# entF (Enterobactin synthase component F), Escherichia coli

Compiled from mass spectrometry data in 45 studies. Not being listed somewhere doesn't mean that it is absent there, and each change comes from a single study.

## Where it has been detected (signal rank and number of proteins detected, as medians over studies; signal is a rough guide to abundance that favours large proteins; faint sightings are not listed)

cultured cells (Escherichia coli with Escherichia virus T7) | rank 920 of 2700 (1 study)
cultured cells | rank 850 of 1700 (31 studies, middle half 470 to 1100)
biofilm | rank 1500 of 2200 (2 studies, 1200 to 1700)
SNU-C5 cells (Homo sapiens with Escherichia coli) | rank 4200 of 9100 (1 study)

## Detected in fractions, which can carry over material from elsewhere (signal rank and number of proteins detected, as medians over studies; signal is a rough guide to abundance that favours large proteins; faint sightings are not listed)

culture medium (Escherichia phage lambda with Escherichia coli) | rank 130 of 1500 (1 study)
cultured cells, soluble fraction | rank 230 of 2100 (1 study)
cultured cells, membranes | rank 200 of 1300 (1 study)
cultured cells, OOPS interphase | rank 120 of 470 (1 study)
cultured cells, protein aggregates | rank 410 of 2400 (1 study)

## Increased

fur deletion vs wild type, anaerobic growth [uropathogenic Escherichia coli CFT073 cells grown in MOPS glucose minimal medium]: 480x (n=3)
fur ryhB double deletion vs wild type, anaerobic growth [uropathogenic Escherichia coli CFT073 cells grown in MOPS glucose minimal medium]: 440x (n=3)
fur ryhB double deletion vs wild type, aerobic growth [uropathogenic Escherichia coli CFT073 cells grown in MOPS glucose minimal medium]: 18x (n=3)
aerobic vs anaerobic growth, wild type [uropathogenic Escherichia coli CFT073 cells grown in MOPS glucose minimal medium]: 27x (n=3); this study has 5 more such comparisons
90 min outgrowth vs stationary phase (0 min) [Escherichia coli K-12 cells growing in LB]: 4x (n=2)
early stationary phase vs exponential phase [OOPS interphase (protein-RNA adducts) from UV-cross-linked Escherichia coli K-12 DH5α cells grown in M9LB medium]: 1.5x (n=3)
RNase digestion vs no RNase [OOPS interphase (protein-RNA adducts) from UV-cross-linked Escherichia coli cells]: 2.6x (n=4)
5x rnpA49 amplification vs rnpA49 parent, both at 40 C [Escherichia coli K-12 MG1655 cultures]: 1.5x (n=2)
2,2'-dipyridyl (iron chelation) vs no chelator, in tusA deletion [Escherichia coli BW25113 cells grown anaerobically in LB with nitrate]: 150x (n=3)
K4M* strain vs K4e parental strain, during mevalonate production [engineered formatotrophic Escherichia coli K4 strains carrying the mevalonate pathway plasmid]: 3.9x (n=4)
evolved K4Me2 vs K4e parental strain, during mevalonate production [engineered formatotrophic Escherichia coli K4 strains carrying the mevalonate pathway plasmid]: 5.5x (n=4)
stationary phase (22 h) vs exponential phase (3 h) [Escherichia coli BLR(DE3) cells grown in Luria Bertani broth]: 8x (n=5)
tolC ybjP double deletion vs wild type, exponential phase [Escherichia coli BW25113 cells grown in Mueller Hinton broth, exponential phase]: 2.5x (n=3)
tolC ybjP double deletion vs wild type, stationary phase [Escherichia coli BW25113 cells grown in Mueller Hinton broth, stationary phase]: 2.2x (n=3)
EPEC-1 TirAA infection (2 h) vs uninfected [human SNU-C5 colorectal cancer cells]: 34x (n=2)

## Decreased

editing-deficient IleRS vs wild-type IleRS, both with clpB deletion and valine added [Escherichia coli K-12 cells]: 4.7x (n=4)
editing-deficient IleRS vs wild-type IleRS, both with clpB deletion and norvaline added [Escherichia coli K-12 cells]: 4.1x (n=4)
valine added vs no addition, editing-deficient IleRS with clpB deletion [Escherichia coli K-12 cells]: 3.4x (n=4)
norvaline added vs no addition, editing-deficient IleRS with clpB deletion [Escherichia coli K-12 cells]: 3.4x (n=4); this study has 2 more such comparisons
periplasmic hGH production (OmpA signal peptide) vs empty vector [Escherichia coli W3110 Δrha cells carrying a rhamnose-inducible expression vector, grown in LB]: quantified only in empty vector (n=3)
periplasmic hGH production (PhoA signal peptide) vs empty vector [Escherichia coli W3110 Δrha cells carrying a rhamnose-inducible expression vector, grown in LB]: quantified only in empty vector (n=3)
exponential phase vs lag phase [Escherichia coli K-12 DH5α cells grown in M9LB medium]: 1.7x (n=3)
nitroxoline-resistant mutant M1 vs wild type [Escherichia coli ATCC 25922 grown to early stationary phase in Mueller-Hinton broth]: 3.9x (n=4)
nitroxoline-resistant mutant M7 vs wild type [Escherichia coli ATCC 25922 grown to early stationary phase in Mueller-Hinton broth]: 2.3x (n=4)
nitroxoline-resistant mutant M10 vs wild type [Escherichia coli ATCC 25922 grown to early stationary phase in Mueller-Hinton broth]: 6.8x (n=4)
corramycin (0.125x MIC) vs DMSO [Escherichia coli ATCC 25922 cells grown in LB to early stationary phase]: 6.6x (n=4)
K4M* strain vs K4e parental strain [engineered formatotrophic Escherichia coli K4 strains]: 1.8x (n=3)
evolved K4Me1 vs K4e parental strain [engineered formatotrophic Escherichia coli K4 strains]: 6.6x (n=3)
evolved K4Me2 vs K4e parental strain [engineered formatotrophic Escherichia coli K4 strains]: 2.4x (n=3)
glucose plus casamino acids vs glucose only, wild type [Escherichia coli BW25113 cells grown in M9 minimal medium]: 1.9x (n=3)
glucose plus casamino acids vs glucose only, argR deletion [Escherichia coli BW25113 cells grown in M9 minimal medium]: 2.1x (n=3)

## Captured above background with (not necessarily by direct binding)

RpoB-SPA pull-down vs untagged K12 mock pull-down [anti-FLAG pull-downs from Escherichia coli K12 lysate with TEV elution]: quantified only in RpoB bait (n=3, technical repeats)